Title: PLPP1 Phospholipid phosphatase 1 in Homo sapiens

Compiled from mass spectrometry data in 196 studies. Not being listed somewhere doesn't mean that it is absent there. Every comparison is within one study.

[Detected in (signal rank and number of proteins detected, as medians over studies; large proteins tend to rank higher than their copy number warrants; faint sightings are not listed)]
- hepatic stellate cells | no. 730 of 6400 (1 study)
- semen | no. 380 of 1300 (2 studies, 380 to 390)
- seminal plasma | no. 310 of 780 (1 study)
- sperm | no. 800 of 3300 (8 studies, middle half 280 to 1200)
- liver sinusoidal endothelial cells | no. 1400 of 6800 (1 study)
- synovial fibroblasts | no. 1400 of 6000 (1 study)
- VCaP cells | no. 1600 of 6300 (2 studies, 1100 to 2100)
- Tig120 fibroblasts | no. 1200 of 3500 (1 study)
- craniopharyngioma | no. 1500 of 5300 (1 study)
- skeletal muscle myotubes | no. 1300 of 3400 (2 studies, 680 to 1800)
- iris | no. 1200 of 2800 (1 study)
- coronary artery smooth muscle cells | no. 1400 of 3600 (2 studies, 1200 to 1500)
- perirhinal cortex | no. 1600 of 4900 (1 study)
- cytotrophoblast progenitor cells | no. 1300 of 2900 (1 study)
- LNCaP cells | no. 1700 of 5000 (8 studies, middle half 1300 to 2800)
- IMR-90 cells | no. 2200 of 7500 (1 study)
- urinary bladder | no. 1800 of 4600 (1 study)
- dermal fibroblasts | no. 2000 of 5700 (5 studies, 590 to 4500)
- brown adipocytes | no. 1600 of 3100 (1 study)
- iPSC-derived astrocytes | no. 2400 of 6800 (3 studies, 2300 to 3500)
- bile duct | no. 2000 of 4600 (1 study)
- cultured adipocytes | no. 2300 of 6000 (1 study)
- microglia | no. 2500 of 7200 (1 study)
- entorhinal cortex | no. 2100 of 4800 (1 study)
- adipocytes | no. 1800 of 3700 (2 studies, 1600 to 2000)
- bronchoalveolar lavage fluid | no. 2000 of 4600 (1 study)
- visceral adipose tissue | no. 1500 of 2400 (2 studies, 1400 to 1600)
- skin fibroblasts | no. 2100 of 4500 (4 studies, 1700 to 2800)
- jejunal mucosa | no. 2600 of 6400 (1 study)
- mesenchymal stem cells | no. 1700 of 2700 (1 study)
- valve interstitial cells | no. 2800 of 7600 (1 study)
- myocardium | no. 2500 of 6000 (1 study)
- jejunal enterocytes | no. 2600 of 6200 (1 study)
- cardiac fibroblasts | no. 2100 of 3900 (1 study)
- aortic valve | no. 2100 of 3800 (1 study)
- femoral artery | no. 2100 of 3600 (1 study)
- prostate | no. 1800 of 2500 (3 studies, 880 to 3800)
- glioblastoma cells | no. 2900 of 6700 (2 studies, 1200 to 4600)
- colorectal tumor | no. 3300 of 8000 (2 studies, 170 to 6400)
- feces (microbial community with Homo sapiens) | no. 2000 of 3000 (1 study)
- synovial membrane | no. 3100 of 7000 (1 study)
- HCCLM3 cells | no. 2900 of 5800 (1 study)
- gingival fibroblasts (Homo sapiens with Human alphaherpesvirus 1) | no. 2700 of 5200 (1 study)
- bone marrow mesenchymal stromal cells | no. 2600 of 4800 (2 studies, 2000 to 3300)
- 3D bone model | no. 2200 of 3300 (1 study)
- organotypic epidermis | no. 3200 of 6700 (1 study)
- right atrial appendage | no. 2500 of 3900 (1 study)
- MIA PaCa-2 cells | no. 3300 of 6800 (5 studies, 1800 to 4200)
- skin-derived mast cells | no. 2600 of 4100 (1 study)
- paraganglioma | no. 2400 of 3500 (1 study)
- A549 cells | no. 3600 of 7500 (5 studies, 2200 to 6100)
- brainstem | no. 2600 of 4000 (1 study)
- MDA-MB-231 cells | no. 4000 of 9300 (4 studies, 3700 to 6600)
- fibroblasts | no. 3300 of 6100 (2 studies, 1600 to 5000)
- mesangial cells | no. 3500 of 6800 (1 study)
- left ventricle | no. 3500 of 6700 (2 studies)
- myotubes | no. 3000 of 4800 (1 study)
- Caco-2 cells | no. 3100 of 5200 (1 study)
- kidney tubular epithelial cells | no. 4200 of 9200 (1 study)
- hepatocytes | no. 3100 of 5100 (1 study)
- GAMG cells | no. 3600 of 6600 (1 study)
- carotid atherosclerotic plaque | no. 2900 of 4400 (1 study)
- pericytes | no. 3600 of 6500 (1 study)
- iPS cells | no. 3000 of 4300 (1 study)
- HFF-1 cells (Homo sapiens with Human betaherpesvirus 5) | no. 3200 of 5100 (1 study)
- lung | no. 4000 of 7300 (2 studies, 3100 to 4900)
- thoracic aorta | no. 3900 of 6800 (1 study)
- SH-SY5Y cells | no. 4400 of 8400 (1 study)
- breast | no. 4100 of 7300 (1 study)
- RCC4 cells | no. 3800 of 6300 (1 study)
- pancreatic tumor | no. 4200 of 7600 (1 study)
- liver endothelial cells | no. 4500 of 8400 (1 study)
- ARPE-19 cells | no. 4500 of 8300 (1 study)
- EA.hy926 cells | no. 4300 of 7900 (2 studies, 3900 to 4800)
- interventricular septum | no. 3600 of 5400 (1 study)
- anterior lens capsule | no. 3600 of 5500 (1 study)
- temporal cortex | no. 3600 of 5300 (1 study)
- trophectoderm-like cells | no. 4600 of 8600 (1 study)
- DLD-1 cells | no. 4400 of 7800 (2 studies, 3500 to 5300)
- melanoma cells | no. 4300 of 7400 (1 study)
- U251 cells | no. 3700 of 5400 (1 study)
- HFF-1 cells | no. 4300 of 7200 (2 studies, 3400 to 5200)
- intestinal organoid monolayers (Homo sapiens with microbial community) | no. 4100 of 6300 (1 study)
- liver | no. 3900 of 5600 (5 studies, 1700 to 4800)
- pericytes (Homo sapiens with Human immunodeficiency virus 1 with Severe acute respiratory syndrome coronavirus 2) | no. 4200 of 6500 (1 study)
- A549-ACE2 cells | no. 3900 of 5700 (1 study)
- CD4+ T cells | no. 4600 of 7700 (1 study)
- LX-2 cells | no. 4500 of 7300 (2 studies, 4300 to 4800)
- proximal tubular epithelial cells | no. 4300 of 6400 (1 study)
- cultured cancer cells | no. 5000 of 8300 (1 study)
- SW480 cells | no. 5200 of 8800 (2 studies, 4900 to 5500)
- pericytes (Homo sapiens with Severe acute respiratory syndrome coronavirus 2) | no. 4500 of 6500 (1 study)
- patient-derived tumoroids | no. 4600 of 6600 (1 study)
- iPSC-derived astrocytes (Homo sapiens with JC polyomavirus) | no. 5000 of 7600 (1 study)
- iPSC-derived cardiomyocytes | no. 6000 of 11000 (1 study)
- OV231 cells | no. 4900 of 7200 (1 study)
- retinal pigment epithelium | no. 4900 of 7100 (1 study)
- HT-29 cells | no. 5700 of 9400 (2 studies, 4900 to 6400)
- prostate cancer organoids | no. 4900 of 7100 (1 study)
- induced pluripotent stem cells | no. 5200 of 7900 (3 studies, 4600 to 6600)
- HEK293 cells | no. 5200 of 7700 (3 studies, 4200 to 7400)
- KYSE-270 cells | no. 5400 of 8300 (1 study)
- foreskin fibroblasts | no. 5900 of 9000 (1 study)
- ovarian tumor | no. 5900 of 8900 (1 study)
- SW1463 cells | no. 6000 of 8600 (1 study)
- embryoid bodies | no. 6500 of 9500 (1 study)
- 1321N1 cells | no. 7200 of 11000 (1 study)

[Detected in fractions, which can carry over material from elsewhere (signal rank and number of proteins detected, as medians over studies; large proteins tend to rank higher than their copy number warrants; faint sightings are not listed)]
- pancreatic stellate cells, cell surface | no. 240 of 1800 (1 study)
- MM.1S cells, cell surface | no. 360 of 2900 (1 study)
- OVCAR-8 cells, cell surface | no. 280 of 1300 (1 study)
- MIA PaCa-2 cells, cell surface | no. 380 of 1300 (1 study)
- ARPE-19 cells, late endosomes | no. 520 of 2400 (1 study)
- ARPE-19 cells, early endosomes | no. 550 of 2600 (1 study)
- glomerulus, cellular fraction | no. 530 of 2300 (1 study)
- kidney tubulointerstitium, cellular fraction | no. 510 of 2000 (1 study)
- ascites, extracellular vesicles | no. 720 of 2900 (1 study)
- AMO-1 cells, cell surface | no. 870 of 3400 (1 study)
- glioblastoma cells, mitochondria-associated membranes | no. 1300 of 7500 (1 study)
- fibroblasts, mitochondria-enriched membranes | no. 860 of 3100 (1 study)
- vascular smooth muscle cells, extracellular vesicles | no. 980 of 3900 (1 study)
- IMR-90 cells, soluble fraction | no. 1400 of 7100 (1 study)
- IMR-90 cells, insoluble fraction | no. 1800 of 7300 (1 study)

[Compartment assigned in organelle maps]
- plasma membrane | MRC-5 cells, fibroblasts, HEK293 cells

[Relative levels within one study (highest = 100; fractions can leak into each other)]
- prostate cancer cell lines 100, central nervous system cancer cell lines 67, urinary tract cancer cells 65, pancreas cancer cell lines 48, down to haematopoietic and lymphoid cancer cell lines 15
- BT-549 cells 100, HCC1569 cells 82, HCC70 cells 53, MCF7 cells 45, down to HCC1954 cells 24
- MDA-MB-157 cells 100, HCC38 cells 62, T47D cells 60, CAL-51 cells 57, down to BT-20 cells 24
- hepatic stellate cells 100, liver sinusoidal endothelial cells 60, hepatocytes 11, Kupffer cells 1
- SEM cells cell surface 100, SUP-B15 cells cell surface 67, REH cells cell surface 65, BEL-1 cells cell surface 65, down to RS4;11 cells cell surface 18
- MOLT-17 cells 100, TALL-104 cells 56, MOLT-16 cells 46, P12-ICHIKAWA cells 36, down to RPMI-8402 cells 5
- white adipose tissue 100, adipocytes 96, stromal vascular fraction 49
- GIN31 cells 100, astrocytes 80, GIN8 cells 64
- fractions of MDA-MB-231 cells: motile vesicles 100, large extracellular vesicles 61, blebbisomes 47, small extracellular vesicles 36

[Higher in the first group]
- 22Rv1 prostate cancer cells vs benign RWPE-1 cells, both in MEM — human 22Rv1 prostate cancer cells vs human RWPE-1 benign prostate epithelial cells — 20× (n=3)
- bleomycin (60 ug/mL, 72 h) vs DMSO control — human A549 lung adenocarcinoma cells — 1.6× (n=5)
- DZNep vs vehicle, SARS-CoV-2 infected — human A549-ACE2 cells — 1.6× (n=4)
- adipogenic differentiation (14 days) vs undifferentiated — human bone marrow-derived mesenchymal stromal cells expanded in culture — 6.1× (n=5)
- STM METTL3 inhibitor vs DMSO — cultured human cells — 1.4× (n=4)
- conversion into adipocyte-like cells vs non-converted fibroblasts — normal human dermal fibroblasts cultured in vitro — 1.6× (n=6)
- 60 days of differentiation vs undifferentiated stem cells — human neocortex-derived neuroepithelial stem cell cultures — 6.7× (n=3)
- 90 days of differentiation vs undifferentiated stem cells — human neocortex-derived neuroepithelial stem cell cultures — 6.7× (n=3)
- 120 days of differentiation vs undifferentiated stem cells — human neocortex-derived neuroepithelial stem cell cultures — 19× (n=2)
- sodium butyrate (0.5 mM, 5 days) vs undifferentiated — human HL-60 clone 15 cells — 4.5× (n=4)
- sodium butyrate plus IL-5 (5 days) vs undifferentiated — human HL-60 clone 15 cells — 11× (n=4)
- replicative senescent vs proliferative — NP-40-insoluble fraction of human IMR90 lung fibroblasts — 1.8× (n=4)
- replicative senescent vs proliferative, both ATP-supplemented — NP-40-soluble fraction of human IMR90 lung fibroblasts — 1.6× (n=4)
- DMAG-17 (3 days) vs untreated — proliferative early-passage human IMR90 lung fibroblasts — 1.6× (n=3)
- serum starvation (0.01% FBS, 1 day) vs complete medium — proliferative early-passage human IMR90 lung fibroblasts — 1.5× (n=3)
- day 17 of differentiation vs day 0 — human induced pluripotent stem cells differentiated into keratinocytes in culture — 1.9× (n=5)
- day 17 of differentiation vs day 0 iPSCs — human Ff-I01 iPSCs differentiated into hepatocyte-like cells in 2D culture — 6.6× (n=2)
- day 21 of differentiation vs day 0 iPSCs — human Ff-I01 iPSCs differentiated into hepatocyte-like cells in 2D culture — 12× (n=3)
- basal-out suspension culture vs Matrigel culture, both in differentiation medium for 6 days — human jejunal enteroids derived from adult stem cells — 9.7× (n=4)
- apical-out suspension culture vs Matrigel culture, both in differentiation medium for 6 days — human jejunal enteroids derived from adult stem cells — 25× (n=4)
- imatinib-resistant ImR vs parental K562, both drug-free — human K562 chronic myeloid leukemia cells and their imatinib-resistant derivative ImR — 2.4× (n=4)
- differentiation day 1 (24 h) vs proliferating myoblasts (day -1) — immortalized human KM155C25 skeletal muscle satellite cells — 1.6× (n=3)
- differentiation day 2 (48 h) vs proliferating myoblasts (day -1) — immortalized human KM155C25 skeletal muscle satellite cells — 1.9× (n=3)
- differentiation day 3 (72 h) vs proliferating myoblasts (day -1) — immortalized human KM155C25 skeletal muscle satellite cells — 2.1× (n=3)
- differentiation day 4 (96 h) vs proliferating myoblasts (day -1) — immortalized human KM155C25 skeletal muscle satellite cells — 2.2× (n=3)
- hepatocellular carcinoma tumor vs adjacent non-tumorous liver — immune cell-depleted cell pellets (tumor, hepatocyte and stromal cells) from liver tissue of patients with hepatocellular carcinoma — 2× (n=29)
- LNCaP prostate cancer cells vs benign RWPE-1 cells, both in MEM — human LNCaP prostate cancer cells vs human RWPE-1 benign prostate epithelial cells — 16× (n=3)
- 10 nM R1881 vs ethanol vehicle — human LNCaP cells grown in charcoal-stripped serum medium — 7.1× (n=3)
- palbociclib (7 days) vs DMSO, in serum-containing medium — human MDA-MB-231 breast cancer cells — 2.6× (n=2)
- palbociclib (7 days) vs DMSO, serum-free medium for the last 24 h — human MDA-MB-231 breast cancer cells — 2.3× (n=3)
- RMC-7977 (168 h) vs DMSO — human PANC-1 pancreatic cancer cells — 6× (n=3)
- sotorasib (5 days) vs DMSO — human pancreatic ductal adenocarcinoma cells — 1.7× (n=3)
- day 8 vs day 0 of neuronal induction, 2D culture — human ReNcell neural stem cells differentiated into neurons — 3.6× (n=2)
- day 18 vs day 0 of neuronal induction, 2D culture — human ReNcell neural stem cells differentiated into neurons — 2.9× (n=2)
- day 8 vs day 0 of neuronal induction, 3D culture — human ReNcell neural stem cells differentiated into neurons — 4.1× (n=2)
- DOT1L inhibitor plus EZH2 inhibitor vs DMSO — human SU-DHL-6 diffuse large B cell lymphoma cells — 1.9× (n=4)
- chronic vs acute stimulation at day 8 — in vitro stimulated primary human T cells — 3.4× (n=3)

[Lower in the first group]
- long-term zinc treatment vs untreated — human 22Rv1 prostate cancer cells — 5.6× (n=3)
- adrenocortical tumour vs normal adrenal tissue — adrenal gland tissue from children — 1.5× (n=32)
- triple-negative breast tumor vs matched adjacent non-tumor tissue — surgically resected breast tissue from patients with triple-negative breast cancer — 2.6× (n=9)
- chronic heat stress 39 °C for 4 days vs 37 °C, Hsp90β knockout — human HEK293T cells — 2.9× (n=3)
- day 14 of neuronal induction vs undifferentiated iPSCs — human iPSC-derived cells carrying doxycycline-inducible NGN2, cultured feeder-free — 1.5× (n=3)
- erdafitinib-resistant vs parental — human JMSU1 bladder cancer cells — 2.2× (n=3)
- bicalutamide-resistant vs parental — human LNCaP prostate cancer cells grown as 3D organoids in matrix — 1.7× (n=4)
- CL1-5 cell line vs CL1-0 cell line — membrane proteins from human lung adenocarcinoma cell lines — 2.8× (n=3)
- large cell neuroendocrine carcinoma vs adenocarcinoma — early-stage non-small cell lung cancer tumours — 1.4× (n=10)
- PC3 prostate cancer cells vs benign RWPE-1 cells, both in MEM — human PC3 prostate cancer cells vs human RWPE-1 benign prostate epithelial cells — quantified only in RWPE-1 MEM (n=3)
- 12 h after enzymatic dissociation vs undissociated monolayer — human induced pluripotent stem cell-derived retinal pigment epithelium monolayers — 1.3× (n=3)
- 48 h after enzymatic dissociation vs undissociated monolayer — human induced pluripotent stem cell-derived retinal pigment epithelium monolayers — 1.5× (n=3)
- rosiglitazone vs DMSO (8 days) — in vitro differentiated human SGBS adipocytes — 2.5× (n=3)
- 10 µM TBBPS vs DMSO (8 days) — in vitro differentiated human SGBS adipocytes — 1.9× (n=4)
- 10 µM TCBPS vs DMSO (8 days) — in vitro differentiated human SGBS adipocytes — 1.8× (n=4)
- long-term endurance training vs untrained, in men — vastus lateralis skeletal muscle of adult men — 1.3× (n=9)
- 2% DMSO vs N2B27 medium without DMSO — human naive pluripotent stem cells differentiated in 2D culture toward trophectoderm — 2.7×
- apalutamide vs vehicle control — human VCaP prostate cancer cells — 1.8× (n=2)
- reconditioning with whole blood vs decellularized — tissue-engineered human veins — 2.1× (n=15)

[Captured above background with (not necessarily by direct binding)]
- Kir2.1 wild-type BioID vs transmembrane control BioID — BirA*-FLAG bait BioID streptavidin pull-downs from human Flp-In T-REx 293 cells — quantified only in Kir2.1 WT (n=3)
- 10 uM Rabazi probe vs 10 uM rabeprazole without azide — probe-labelling pull-downs from human HEK293 MSR cells — 9.1× (n=3)
- TMEM192-3xHA vs TMEM192-2xFLAG IP, in TECPR2 mutant cells — lysosome immunoprecipitations from human 293T cells expressing tagged TMEM192 — quantified only in MUT HA LysoIP (n=4)
- 3D spheres enriched for cancer stem cells vs adherent 2D culture — primary high-grade serous ovarian cancer cells derived from patient ascites and cultured ex vivo — 2× (n=10)

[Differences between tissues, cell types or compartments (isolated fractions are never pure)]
- primary adipocytes vs stromal vascular fraction — Homo sapiens — 1.9× higher (n=7)
- density fraction 7 (mitochondria-enriched EVs) vs fraction 4 (endo-lysosomal-enriched EVs) — extracellular vesicles isolated by density gradient from postmortem brain tissue of individuals with Alzheimer's disease — 1.6× higher (n=8)
- density fraction 8 vs fraction 1 — extracellular vesicles isolated by density gradient from postmortem brain tissue of individuals with Alzheimer's disease — 3.8× higher (n=5)
- isolated cerebral vessels vs bulk cortical tissue — cortical brain tissue of healthy adult humans — 2.3× higher (n=4)
- nuclear vs cytoplasmic fraction, mock-infected — Homo sapiens foreskin fibroblasts — 4.6× higher (n=3)
- hepatic stellate cells vs hepatocytes — Homo sapiens — 9.7× higher (n=3)
- liver sinusoidal endothelial cells vs hepatocytes — Homo sapiens — 4.5× higher (n=3)
- MoVes vs small EVs — extracellular vesicles from human MDA-MB-231 breast cancer cells — 2.9× higher (n=3)
- fibroblast-like synoviocytes vs mesenchymal stromal cells — Homo sapiens — 5.7× higher (n=5)
- whole adipose tissue vs stromal vascular fraction — Homo sapiens — 2.1× higher (n=7)

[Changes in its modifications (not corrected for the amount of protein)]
- K46 acetylation (O14494): HDAC3 knockout with catalytically inactive HDAC3 vs wild type — human HAP1 cells — 1.5× higher (n=3)
- S264 phosphorylation (O14494): 10 µM L41 (72 h) vs untreated — human U251 glioblastoma cells — 2.6× higher (n=4)